**Neurospora crassa Histone chaperone asf-1 (asf-1) [Q7S1X9]**

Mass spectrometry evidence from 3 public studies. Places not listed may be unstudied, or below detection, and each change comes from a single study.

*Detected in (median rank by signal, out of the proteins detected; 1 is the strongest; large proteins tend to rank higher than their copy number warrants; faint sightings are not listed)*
cultured cells: no. 1700 of 3200 (2 studies, 1500 to 1900)
mycelium: no. 1800 of 3600 (1 study)
conidia: no. 2000 of 3600 (1 study)